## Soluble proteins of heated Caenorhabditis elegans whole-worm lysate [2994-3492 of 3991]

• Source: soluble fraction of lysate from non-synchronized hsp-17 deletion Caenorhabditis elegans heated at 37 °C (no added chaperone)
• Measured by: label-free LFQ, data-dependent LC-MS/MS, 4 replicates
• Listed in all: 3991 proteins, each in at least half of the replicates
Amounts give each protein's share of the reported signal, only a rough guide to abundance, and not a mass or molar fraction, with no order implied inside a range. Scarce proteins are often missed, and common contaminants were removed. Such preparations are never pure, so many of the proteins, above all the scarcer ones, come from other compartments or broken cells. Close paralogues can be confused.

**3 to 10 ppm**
• abtm-1 (ABC Transporter, Mitochondrial)
• abu-13 (Activated in Blocked Unfolded protein response)
• acin-1 (ACINus (Mammalian Apoptotic Chromatin condensation Inducer in the Nucleus) homolog)
• acn-1 (Inactive angiotensin-converting enzyme-related protein)
• adbp-1 (Adr-2-binding protein 1)
• aex-3 (MAP kinase-activating death domain protein)
• agef-1 (SEC7 domain-containing protein)
• aipr-1 (Aryl hydrocarbon receptor Interacting Protein (AIP) Related)
• aka-1 (A kinase anchor protein)
• algn-11 (GDP-Man:Man(3)GlcNAc(2)-PP-Dol alpha-1,2-mannosyltransferase)
• algn-5 (Dolichyl-phosphate beta-glucosyltransferase)
• ark-1 (Ack-related non-receptor tyrosine kinase)
• asah-1 (Acid ceramidase)
• ash-2 (Set1/Ash2 histone methyltransferase complex subunit ash-2)
• atad-3 (ATPase family AAA domain-containing protein 3)
• atat-2 (Alpha-tubulin N-acetyltransferase 2)
• atf-7 (Transcription factor atf-7)
• atg-2 (Autophagy-related protein 2)
• B0464.9 (Probable protein phosphatase methylesterase 1)
• B0511.7 (FHA domain-containing protein)
• B0564.2 (Fe2OG dioxygenase domain-containing protein)
• bath-26 (MATH domain-containing protein)
• bcl-7 (BCL7-like protein)
• bra-2 (MYND-type domain-containing protein)
• bub-1 (Mitotic checkpoint serine/threonine-protein kinase bub-1)
• byn-1 (Uncharacterized protein byn-1)
• C02C2.6 (TIP41-like protein)
• C04G6.4 (Protein TIC)
• C06E1.9 (Uncharacterized protein C06E1.9)
• C06H2.2 (START domain-containing protein)
• C11D2.4 (Queuosine salvage protein)
• C14C6.2 (ShKT domain-containing protein)
• C15C7.4 (Activin_recp domain-containing protein)
• C16C10.4 (Probable histone deacetylase complex subunit SAP18)
• C18E9.2 (Translocation protein SEC62)
• C23H3.2 (DUF3810 domain-containing protein)
• C24H12.4 (RNA helicase)
• C27F2.4 (Methyltransferase BUD23)
• C29F7.1 (CHK domain-containing protein)
• C35A5.11 (DUF281 domain-containing protein)
• C35D10.5 (Ubiquinol-cytochrome c chaperone domain-containing protein)
• C38C10.2 (Uncharacterized transporter slc-17.2)
• C39H7.1 (Protein kinase domain-containing protein)
• C44C1.6 (Neuropeptide-Like Protein)
• C45B2.1 (Neuropeptide-Like Protein)
• C46H11.2 (Flavin-containing monooxygenase)
• C47E8.4 (Protein FAM50 homolog)
• C49G7.3 (ShKT domain-containing protein)
• C53B7.2 (TIL domain-containing protein)
• cab-1 (Protein cab-1)
• catp-3 (Cation_ATPase_N domain-containing protein)
• cbn-1 (Calcium BiNding protein homolog)
• ccm-3 (Programmed cell death protein 10 homolog)
• ccpp-1 (Cytosolic carboxypeptidase 1)
• cdgs-1 (Phosphatidate cytidylyltransferase)
• cdk-7 (Cyclin-dependent kinase 7)
• cdr-2 (CaDmium Responsive)
• cec-3 (Chromo domain-containing protein cec-3)
• ced-2 (Cell death abnormality protein 2)
• ceh-20 (Homeobox protein ceh-20)
• CELE_D1054.8 (DeHydrogenases, Short chain)
• CELE_D1086.7 (CW domain-containing protein)
• CELE_D2092.4 (Thioredoxin domain-containing protein)
• CELE_F02D8.4 (Peptidase_M14 domain-containing protein)
• CELE_F07E5.5 (CCHC-type domain-containing protein)
• CELE_F09F7.5 (CRIB domain-containing protein)
• CELE_F10G8.9 (PKS_KS domain-containing protein)
• CELE_F13D11.4 (3Beta_HSD domain-containing protein)
• CELE_F13H10.8 (Small subunit of serine palmitoyltransferase)
• CELE_F14H3.6 (Non-structural maintenance of chromosomes element 4)
• CELE_F15E6.6 (Xanthine dehydrogenase)
• CELE_F20G2.1 (DeHydrogenases, Short chain)
• CELE_F20G2.3 (CRAL-TRIO domain-containing protein)
• CELE_F23F1.4 (DUF7753 domain-containing protein)
• CELE_F26G1.5 (DB domain-containing protein)
• CELE_F27C1.2 (Copper transporter)
• CELE_F29A7.4 (CB1 cannabinoid receptor-interacting protein 1)
• CELE_F30F8.9 (LETM1 domain-containing protein)
• CELE_F32D1.7 (Protein lilliputian)
• CELE_F33C8.4 (KIF-binding protein)
• CELE_F38A5.2 (TraB domain-containing protein)
• CELE_F38E9.1 (PLCXc domain-containing protein)
• CELE_F40A3.2 (EGF-like domain-containing protein)
• CELE_F40F8.4 (Fatty-acid and retinol-binding protein 1)
• CELE_F40G12.5 (T20D4.11-like domain-containing protein)
• CELE_F41E6.12 (DUF19 domain-containing protein)
• CELE_F41G4.8 (Uncharacterized protein)
• CELE_F42A10.6 (MD-2-related lipid-recognition domain-containing protein)
• CELE_F42C5.3 (Protein containing ALS2cr12 (ALS2CR12) signature)
• CELE_F46C5.9 (WD_REPEATS_REGION domain-containing protein)
• CELE_F47B8.3 (Glutaredoxin domain-containing protein)
• CELE_F47G3.4 (TIL domain-containing protein)
• CELE_F49E2.2 (SH3 domain-containing protein)
• CELE_F52B11.5 (FTH domain-containing protein)
• CELE_F52C12.6 (Non-specific serine/threonine protein kinase)
• CELE_F54A3.2 (TOG domain-containing protein)
• CELE_F54E4.3 (DUF19 domain-containing protein)
• CELE_F55A12.5 (Telomere_reg-2 domain-containing protein)
• CELE_F55F8.2 (RNA helicase)
• CELE_F56B3.11 (TIM21-like protein, mitochondrial)
• CELE_F56C11.3 (Sulfhydryl oxidase)
• CELE_F57H12.6 (DUF148 domain-containing protein)
• CELE_F58B4.5 (CHK domain-containing protein)
• CELE_F58F9.3 (Restriction endonuclease)
• CELE_F59A2.5 (L antigen family member 3)
• CELE_H01G02.1 (Apple domain-containing protein)
• CELE_H04M03.3 (DeHydrogenases, Short chain)
• CELE_H05C05.1 (RRM domain-containing protein)
• CELE_H06H21.8 (CHK domain-containing protein)
• CELE_H24G06.1 (WD_REPEATS_REGION domain-containing protein)
• CELE_H27A22.1 (Glutaminyl-peptide cyclotransferase)
• CELE_K01C8.1 (Threonine ammonia-lyase)
• CELE_K03B4.1 (Seryl-tRNA synthetase)
• CELE_K03D3.2 (TransThyretin-Related family domain)
• CELE_K05C4.5 (WD_REPEATS_REGION domain-containing protein)
• CELE_K07A12.1 (Nulp1-pending protein)
• CELE_K08C7.4 (Uncharacterized protein)
• CELE_K08C7.6 (GLPGLI family protein)
• CELE_K08D9.4 (AB hydrolase-1 domain-containing protein)
• CELE_K09E4.3 (Methyltransf_11 domain-containing protein)
• CELE_K11D12.11 (BPTI/Kunitz inhibitor domain-containing protein)
• CELE_M01B12.4 (Ensconsin)
• CELE_M03F8.3 (Pre-mRNA-splicing factor Syf1/CRNKL1-like C-terminal HAT-repeats domain-containing protein)
• CELE_M05B5.4 (PhosphoLipase A2 Group)
• CELE_M05D6.5 (HIG1 domain-containing protein)
• CELE_R01H10.7 (Inositol polyphosphate-4-phosphatase)
• CELE_R02F2.9 (RF_PROK_I domain-containing protein)
• CELE_R05H10.1 (aralkylamine N-acetyltransferase)
• CELE_R07E4.3 (Complex III subunit 8)
• CELE_R08F11.4 (Methyltranfer_dom domain-containing protein)
• CELE_R10H10.6 (Riboflavin kinase)
• CELE_R119.2 (AMP_N domain-containing protein)
• CELE_R74.8 (RING-type domain-containing protein)
• CELE_T01C8.2 (PHB domain-containing protein)
• CELE_T10B10.3 (RUN domain-containing protein)
• CELE_T10B5.4 (N-acetyltransferase domain-containing protein)
• CELE_T12D8.9 (Protein PFC0760c-like)
• CELE_T13G4.4 (Hcy-binding domain-containing protein)
• CELE_T15B12.1 (Calponin-homology (CH) domain-containing protein)
• CELE_T20D3.14 (CHCH domain-containing protein)
• CELE_T20G5.9 (Partner of Y14 and mago)
• CELE_T21B10.3 (THO complex subunit 2)
• CELE_T22B11.4 (Protein kinase domain-containing protein)
• CELE_T23B12.8 (Cys_knot domain-containing protein)
• CELE_T26A8.4 (C3H1-type domain-containing protein)
• CELE_VC5.2 (Laminin EGF-like domain-containing protein)
• CELE_W02A11.1 (tRNA (adenine(58)-N(1))-methyltransferase catalytic subunit TRMT61A)
• CELE_W02D3.12 (Succinate dehydrogenase assembly factor 4, mitochondrial)
• CELE_W04C9.4 (Uncharacterized protein)
• CELE_W05H12.1 (Activin_recp domain-containing protein)
• CELE_W09B6.4 (Elongator complex protein 5)
• CELE_W09C5.7 (SAC domain-containing protein)
• CELE_W09G3.7 (Williams-Beuren syndrome chromosomal region 16 protein)
• CELE_W10C8.4 (GST C-terminal domain-containing protein)
• CELE_Y106G6H.8 (Transmembrane protein 256 homolog)
• CELE_Y116A8C.30 (NADH dehydrogenase [ubiquinone] 1 alpha subcomplex subunit 12)
• CELE_Y119D3B.13 (DUF19 domain-containing protein)
• CELE_Y32F6B.1 (Solute carrier organic anion transporter family member)
• CELE_Y38A10A.7 (N-alpha-acetyltransferase 40)
• CELE_Y39A3CL.1 (Minor tail protein)
• CELE_Y41D4A.4 (Transmembrane 9 superfamily member)
• CELE_Y43F8B.2 (DUF727 domain-containing protein)
• CELE_Y43F8C.7 (ER membrane protein complex subunit 10)
• CELE_Y47A7.2 (Venom polypeptide)
• CELE_Y47G6A.5 (Tyrosine-protein kinase)
• CELE_Y48B6A.13 (Diphosphomevalonate decarboxylase)
• CELE_Y48G1C.8 (OTU domain-containing protein)
• CELE_Y48G1C.9 (Sm domain-containing protein)
• CELE_Y49A10A.2 (Uncharacterized protein)
• CELE_Y53C12B.1 (WD_REPEATS_REGION domain-containing protein)
• CELE_Y54E10BR.4 (RNA-binding protein NOB1)
• CELE_Y54E2A.4 (SEC63 domain-containing protein)
• CELE_Y54G11A.9 (Fe-S_biosyn domain-containing protein)
• CELE_Y57G11C.43 (Protein KTI12 homolog)
• CELE_Y62E10A.6 (NADPH:adrenodoxin oxidoreductase, mitochondrial)
• CELE_Y67D2.7 (Early ELOngation arrest)
• CELE_Y73B6BL.27 (CS domain-containing protein)
• CELE_Y73F8A.24 (General transcription factor IIH subunit 4)
• CELE_Y75B8A.14 (GPN-loop GTPase 3)
• CELE_Y76B12C.3 (Sep15_SelM domain-containing protein)
• CELE_Y80D3A.9 (DUF833-domain-containing protein)
• CELE_ZC434.9 (ShKT domain-containing protein)
• CELE_ZK1058.9 (Uncharacterized protein)
• CELE_ZK1193.2 (VWFA domain-containing protein)
• CELE_ZK265.3 (Nematode Specific Peptide family)
• CELE_ZK6.11 (CUB_2 domain-containing protein)
• CELE_ZK622.5 (Cadherin domain-containing protein)
• CELE_ZK973.9 (SS18 N-terminal domain-containing protein)
• cgr-1 (CRAL/TRIO and GOLD domain suppressor of activated Ras)
• chpf-1 (Calcineurin-like EF-Hand Protein Family member)
• chtb-1 (Chitin binding domain (ChtBD2) containing chtb-1)
• cid-1 (4Fe-4S ferredoxin-type domain-containing protein)
• clec-52 (C-type LECtin)
• clec-62 (VWFA domain-containing protein)
• clec-85 (C-type lectin domain-containing protein)
• cmk-1 (Calcium/calmodulin-dependent protein kinase type 1)
• coa-6 (Cytochrome Oxidase Assembly subunits)
• cogc-3 (Component of oligomeric Golgi complex 3)
• cogc-4 (Conserved oligomeric Golgi complex subunit 4)
• cogc-5 (Conserved oligomeric Golgi complex subunit 5)
• coq-4 (Ubiquinone biosynthesis protein coq-4, mitochondrial)
• cox-17 (Cytochrome OXidase assembly protein)
• cpg-24 (Chondroitin ProteoGlycan)
• cpr-5 (Cathepsin B-like cysteine proteinase 5)
• cps-6 (Endonuclease G, mitochondrial)
• cpsf-3 (Cleavage and Polyadenylation Specificity Factor)
• crh-1 (CREB homolog crh-1)
• crn-5 (Exosome complex component RRP46 homolog)
• csk-1 (Tyrosine-protein kinase csk-1)
• cst-1 (Serine/threonine-protein kinase cst-1)
• ctbp-1 (C-terminal-binding protein 1)
• cul-3 (Cullin-3)
• cul-4 (Cullin-4)
• cus-2 (17S U2 SnRNP complex component HTATSF1)
• cyh-1 (CYclin H)
• cyld-1 (USP domain-containing protein)
• cyn-4 (Peptidyl-prolyl cis-trans isomerase 4)
• cyp-13A5 (Putative cytochrome P450 CYP13A5)
• cyp-37a1 (CYtochrome P450 family)
• dad-1 (Dolichyl-diphosphooligosaccharide--protein glycosyltransferase subunit dad-1)
• daf-16 (Forkhead box protein O)
• daf-18 (Phosphatidylinositol 3,4,5-trisphosphate 3-phosphatase and dual-specificity protein phosphatase daf-18)
• daf-4 (Cell surface receptor daf-4)
• daf-7 (Dauer larva development regulatory growth factor daf-7)
• dcap-2 (m7GpppN-mRNA hydrolase dcap-2)
• dcr-1 (Endoribonuclease dcr-1)
• ddo-1 (D-aspartate oxidase 1)
• ddx-23 (RNA helicase)
• dhcr-24 (Delta(24)-sterol reductase homolog dhcr-24)
• dhps-1 (Deoxyhypusine synthase)
• dhs-24 (DeHydrogenases, Short chain)
• dip-2 (DMAP-interaction domain-containing protein)
• djr-1.2 (Glutathione-independent glyoxalase DJR-1.2)
• dkf-1 (Serine/threonine-protein kinase dkf-1)
• dnc-5 (DyNactin Complex component)
• dnc-6 (Dynactin subunit 6)
• dnj-10 (DnaJ homolog dnj-10)
• dnj-15 (J domain-containing protein)
• dnj-25 (Auxilin)
• dod-19 (Downstream Of DAF-16 (Regulated by DAF-16))
• dot-1.1 (Histone-lysine N-methyltransferase, H3 lysine-79 specific)
• dph-1 (2-(3-amino-3-carboxypropyl)histidine synthase subunit 1)
• dpl-1 (Transcription factor dpl-1)
• dpm-1 (Dolichol-phosphate mannosyltransferase subunit 1)
• dys-1 (Dystrophin-1)
• eat-17 (Rab GTPase-activating protein eat-17)
• eat-3 (Dynamin-like 120 kDa protein, form S1)
• ech-8 (Enoyl-CoA Hydratase)
• efk-1 (Eukaryotic elongation factor 2 kinase)
• efl-1 (E2F_TDP domain-containing protein)
• EGAP4.1 (Uncharacterized protein EGAP4.1)
• eif-2bdelta (Eukaryotic Initiation Factor)
• eif-2d (Eukaryotic translation initiation factor 2D)
• ekl-1 (Tudor domain-containing protein)
• elo-5 (Long chain fatty acid elongase 5)
• elpc-1 (Elongator complex protein 1)
• elpc-4 (Elongator complex protein 4)
• emc-1 (ER membrane protein complex subunit 1)
• eng-1 (Glyco_hydro_85 domain-containing protein)
• etr-1 (ELAV-type RNA binding protein variant C)
• exl-1 (Chloride intracellular channel exl-1)
• exos-3 (Ribosomal RNA-processing protein 40)
• F44B9.2 (Uncharacterized protein F44B9.2)
• F44B9.8 (Probable replication factor C subunit 5)
• F44E2.4 (Uncharacterized protein F44E2.4)
• F45G2.10 (MIP18 family protein F45G2.10)
• fat-6 (Delta(9)-fatty-acid desaturase fat-6)
• fbn-1 (FiBrilliN homolog)
• fbxl-3 (Putative RNA-binding protein EEED8.10)
• fld-1 (TLC domain-containing protein fld-1)
• fndc-1 (FUN14 domain-containing protein fndc-1)
• frg-1 (Protein FRG1 homolog)
• fut-3 (Alpha-(1,3)-fucosyltransferase fut-3)
• fzo-1 (Transmembrane GTPase fzo-1)
• gbf-1 (Golgi-specific brefeldin A-resistance guanine nucleotide exchange factor 1 homolog)
• gcc-1 (GRIP domain-containing protein)
• gfi-2 (ANK_REP_REGION domain-containing protein)
• gfrp-1 (GTP cyclohydrolase 1 feedback regulatory protein)
• git-1 (GIT1 (Mammalian G protein-coupled receptor kinase InTeractor 1) homolog)
• glna-1 (Glutaminase)
• glna-2 (Putative glutaminase 2)
• gpa-17 (G Protein, Alpha subunit)
• gpx-6 (Glutathione peroxidase)
• gpx-7 (Glutathione peroxidase)
• grd-14 (GRounDhog (Hedgehog-like family))
• grd-4 (Ground-like domain-containing protein)
• grk-1 (G protein-coupled receptor kinase 1)
• grk-2 (G protein-coupled receptor kinase 2)
• grl-22 (Ground-like domain-containing protein)
• gst-20 (Glutathione S-Transferase)
• gst-40 (Glutathione S-Transferase)
• gst-41 (Glutathione S-Transferase)
• hch-1 (Zinc metalloproteinase nas-34)
• hcp-1 (HoloCentric chromosome binding Protein)
• hda-4 (Histone deacetylase 4)
• hex-2 (Beta-N-acetylhexosaminidase)
• hil-2 (Histone H1.2)
• hlh-30 (Helix-loop-helix protein 30)
• homt-1 (Alpha N-terminal protein methyltransferase 1)
• hpo-27 (Maestro heat-like repeat-containing protein family member 1 homolog)
• hrg-7 (Aspartic protease 10)
• hrpa-2 (Heterogeneous nuclear RibonucleoProtein (HnRNP) A homolog)
• hsp-16.41 (Heat shock protein Hsp-16.41)
• hum-4 (Heavy chain, Unconventional Myosin)
• ikb-1 (ANK_REP_REGION domain-containing protein)
• inso-1 (BTB domain-containing protein)
• ints-9 (Beta-Casp domain-containing protein)
• ipla-3 (Intracelllar PhosphoLipase A family)
• jhdm-1 (JmjC domain-containing histone demethylation protein 1)
• K07E1.1 (Probable inactive acireductone dioxygenase 2)
• lact-4 (Beta-lactamase domain-containing protein)
• lact-9 (Beta-lactamase domain-containing protein)
• ldb-1 (LIM domain-binding protein 1)
• lec-12 (Galectin)
• lem-2 (LEM protein 2)
• leo-1 (RNA polymerase-associated protein LEO1)
• let-502 (Rho-associated protein kinase let-502)
• let-611 (DNA-directed RNA polymerase III subunit RPC3)
• lgg-3 (Ubiquitin-like protein atg-12)
• lin-33 (Ras-associating domain-containing protein)
• lin-35 (Retinoblastoma-like protein homolog lin-35)
• lin-52 (Protein lin-52)
• lin-66 (GATA-type domain-containing protein)
• lmtr-5 (Late endosomal/lysosomal adaptor and MAPK and MTOR activator 5)
• lron-3 (LRRCT domain-containing protein)
• lron-9 (ELRR (Extracellular Leucine-Rich Repeat) ONly)
• lys-7 (Lysozyme-like protein 7)
• mafr-1 (Repressor of RNA polymerase III transcription MAF1)
• magu-3 (Guanylate kinase-like domain-containing protein)
• mans-1 (alpha-1,2-Mannosidase)
• mat-2 (Anaphase-promoting complex subunit 1)
• max-2 (Serine/threonine-protein kinase max-2)
• mbd-2 (MBD_C domain-containing protein)
• mcd-1 (Modifier of cell death)
• mct-2 (MFS domain-containing protein)
• mdt-17 (Mediator of RNA polymerase II transcription subunit 17)
• mec-18 (AMP-binding domain-containing protein)
• mif-4 (MIF (Macrophage migration Inhibitory Factor) related)
• mlt-8 (Uncharacterized protein)
• moag-4 (Modifier of protein aggregation 4)
• moc-6 (Molybdopterin synthase sulfur carrier subunit)
• mrpl-1 (Mitochondrial Ribosomal Protein, Large)
• mrpl-15 (39S ribosomal protein L15, mitochondrial)
• mrpl-21 (Mitochondrial Ribosomal Protein, Large)
• mrpl-37 (Mitochondrial Ribosomal Protein, Large)
• mrpl-4 (Mitochondrial Ribosomal Protein, Large)
• mrps-18.c (Mitochondrial Ribosomal Protein, Small)
• mrps-18b (Mitochondrial Ribosomal Protein, Small)
• mrps-25 (Small ribosomal subunit protein mS25)
• mrps-33 (Mitochondrial Ribosomal Protein, Small)
• mrrf-1 (Ribosome-recycling factor, mitochondrial)
• msh-2 (DNA_MISMATCH_REPAIR_2 domain-containing protein)
• msh-6 (DNA mismatch repair protein)
• mtm-1 (Phosphatidylinositol-3,5-bisphosphate 3-phosphatase mtm-1)
• mtm-3 (Phosphatidylinositol-3,5-bisphosphate 3-phosphatase MTMR3)
• mtm-9 (Myotubularin-related protein 9)
• mtq-2 (MTS domain-containing protein)
• ncx-2 (Sodium-calcium exchanger)
• ncx-3 (Na/Ca eXchangers)
• ndub-2 (Probable NADH dehydrogenase [ubiquinone] 1 beta subcomplex subunit 2, mitochondrial)
• nduf-2.2 (Complex I-49kD)
• nduo-1 (NADH-ubiquinone oxidoreductase chain 1)
• nep-2 (Neprilysin-2)
• nlp-47 (Neuropeptide-Like Protein)
• nmat-2 (Nicotinamide/nicotinic acid mononucleotide adenylyltransferase 2)
• nol-9 (Polynucleotide 5'-hydroxyl-kinase nol-9)
• npl-4.2 (Nuclear protein localization protein 4 homolog 2)
• npp-15 (Nuclear pore complex protein 15)
• npp-24 (Protein npp-24)
• npp-25 (Transmembrane protein 33 homolog)
• nrde-3 (Nuclear RNAi defective-3 protein)
• obr-1 (Oxysterol-binding protein)
• ocrl-1 (Rho-GAP domain-containing protein)
• oxy-5 (Uncharacterized protein)
• pacs-1 (Phosphofurin Acidic Cluster Sorting protein homolog)
• pad-1 (Protein pad-1)
• pafo-1 (RNA polymerase II-associated factor 1 homolog)
• papl-1 (Purple acid phosphatase)
• pat-2 (Integrin alpha pat-2)
• pcf-11 (Polyadenylation and cleavage factor homolog 11)
• pcp-1 (Putative serine protease pcp-1)
• pdcd-2 (MYND-type domain-containing protein)
• pdl-1 (Phosphodiesterase delta-like protein)
• pfd-1 (Probable prefoldin subunit 1)
• phat-2 (PHAryngeal gland Toxin-related)
• phat-6 (PHAryngeal gland Toxin-related)
• phf-10 (PHD finger protein 10)
• pis-1 (PIS (Pax-2, IA-1/6, Smad-2 interacting protein) homolog)
• pnc-1 (Isochorismatase domain-containing protein)
• png-1 (Peptide-N(4)-(N-acetyl-beta-glucosaminyl)asparagine amidase)
• pno-1 (RNA-binding protein pno-1)
• poml-3 (SGL domain-containing protein)
• pqn-52 (Prion-like-(Q/N-rich)-domain-bearing protein)
• pqn-70 (Prion-like-(Q/N-rich)-domain-bearing protein)
• praf-3 (PRA1 family protein)
• PRL-1 (Putative prenylated protein tyrosine phosphatase)
• prp-18 (PRP18 homolog)
• ptrn-1 (Patronin (microtubule-binding protein) homolog)
• pudl-1 (PUD1_2 domain-containing protein)
• R08D7.5 (Uncharacterized calcium-binding protein R08D7.5)
• R102.4 (Uncharacterized protein R102.4)
• R166.3 (Uncharacterized protein R166.3)
• rab-33 (Ras-related protein Rab-33)
• rabx-5 (RAB eXchange factor)
• ras-1 (GTP binding protein)
• ras-2 (GTP binding protein)
• rbbp-5 (Retinoblastoma-binding protein homolog 5)
• rbc-2 (RaBConnectin related)
• rbg-1 (Rab3 GTPase-activating protein catalytic subunit)
• rde-12 (DEAD-box ATP-dependent RNA helicase rde-12)
• rfc-3 (RFC (DNA replication factor) family)
• rga-8 (Rho-GAP domain-containing protein)
• rgs-6 (Regulator of G-protein signaling rgs-6)
• rig-3 (Neuronal immunoglobulin domain-containing protein rig-3)
• riok-1 (Serine/threonine-protein kinase RIO1)
• riok-3 (Serine/threonine-protein kinase RIO3)
• rnp-7 (U1 small nuclear ribonucleoprotein 70 kDa)
• rnr-2 (Ribonucleoside-diphosphate reductase small chain)
• rpb-4 (RPOL4c domain-containing protein)
• rpc-1 (DNA-directed RNA polymerase subunit)
• rpc-2 (DNA-directed RNA polymerase subunit beta)
• rpc-25 (RNA Polymerase, Class III (C))
• rpoa-49 (RNA POlymerase I (A) subunit)
• rskd-1 (PX domain-containing protein)
• rtcb-1 (RNA-splicing ligase RtcB homolog)
• sac-1 (SAC domain-containing protein)
• scl-3 (SCP domain-containing protein)
• sco-1 (SCO (Yeast Suppressor of Cytochrome Oxidase deficiency) homolog)
• sec-5 (Exocyst complex component 2)
• sec-61.G (Protein transport protein Sec61 subunit gamma)
• selt-1.1 (Thioredoxin reductase-like selenoprotein T homolog selt-1.1)
• set-16 (Histone-lysine N-methyltransferase)
• set-18 (Histone-lysine N-methyltransferase set-18)
• sft-4 (Surfeit locus protein 4 homolog)
• sfxn-1.5 (Sidoreflexin)
• sipa-1 (Rap-GAP domain-containing protein)
• skr-5 (SKR-5)
• slc-25a18.1 (SLC (SoLute Carrier) homolog)
• slc-36.2 (Aa_trans domain-containing protein)
• sma-9 (Transcription factor sma-9)
• smd-1 (S-adenosylmethionine decarboxylase proenzyme)
• snf-3 (Sodium- and chloride-dependent betaine transporter)
• snpn-1 (SNAPIN protein homolog)
• sop-2 (Polycomb protein sop-2)
• sor-3 (Sop-2-related protein 3)
• spcs-1 (Signal peptidase complex subunit 1)
• spds-1 (PABS domain-containing protein)
• sph-1 (MARVEL domain-containing protein)
• suox-1 (Sulfite oxidase)
• sup-12 (RRM domain-containing protein)
• swan-2 (WD_REPEATS_REGION domain-containing protein)
• swsn-9 (Bromo domain-containing protein)
• symk-1 (SYMpleKin cleavage and polyadenylation factor)
• T19C3.4 (Uncharacterized protein T19C3.4)
• tads-1 (Replication termination factor 2)
• tag-131 (Neuferricin homolog)
• tag-96 (GHMP_kinases_C domain-containing protein)
• tba-5 (Tubulin alpha chain)
• tin-9.1 (Mitochondrial import inner membrane translocase subunit Tim9)
• toe-1 (HEAT repeat-containing protein 1 homolog)
• tomm-70 (Mitochondrial import receptor subunit tomm-70)
• tpxl-1 (TPX2 (Targeting Protein for Xenopus Klp2)-Like)
• trr-1 (Transcription-associated protein 1)
• ttb-1 (Transcription initiation factor IIB)
• ttr-26 (TransThyretin-Related family domain)
• ttr-7 (TransThyretin-Related family domain)
• tut-1 (Cytoplasmic tRNA 2-thiolation protein 1)
• ubc-1 (Ubiquitin-conjugating enzyme E2 1)
• ufbp-1 (DDRGK domain-containing protein 1)
• ugt-23 (UDP-glucuronosyltransferase)
• ulp-1 (Sentrin-specific protease)
• unc-101 (AP-1 complex subunit mu-1-I)
• unc-52 (Basement membrane proteoglycan)
• unc-61 (Septin-type G domain-containing protein)
• unc-76 (UNC-76)
• urm-1 (Ubiquitin-related modifier 1 homolog)
• ver-3 (Tyrosine-protein kinase receptor ver-3)
• vha-17 (V-type proton ATPase subunit e)
• vha-6 (V-type proton ATPase 116 kDa subunit a 3)
• vps-20 (Related to yeast Vacuolar Protein Sorting factor)
• vps-24 (Related to yeast Vacuolar Protein Sorting factor)
• vps-33.1 (Vacuolar protein sorting-associated protein 33A)
• vps-34 (Phosphatidylinositol 3-kinase catalytic subunit type 3)
• wdr-20 (WD repeat-containing protein 20 homolog)
• wdr-48 (WD repeat-containing protein 48 homolog)
• wrt-10 (WaRThog (Hedgehog-like family))
• wve-1 (Wiskott-Aldrich syndrome protein family member)
• xpb-1 (General transcription and DNA repair factor IIH helicase subunit XPB)
• xpd-1 (General transcription and DNA repair factor IIH helicase subunit XPD)
• Y39B6A.33 (Ribosome biogenesis protein NOP53)
• Y67D2.5 (N-acetyltransferase 9-like protein)
• Y75B8A.31 (FAM172 family protein homolog Y75B8A.31)
• yap-1 (Yes-associated protein homolog 1)
• zig-6 (Zwei Ig domain protein zig-6)
• ZK1128.1 (Protein arginine methyltransferase NDUFAF7 homolog, mitochondrial)
• ZK1307.4/ZK1307.3 (Uncharacterized protein ZK1307.4)
• znf-207 (BED-type domain-containing protein)
• zwl-1 (Protein zwilch homolog)
• zyg-12 (Zygote defective protein 12)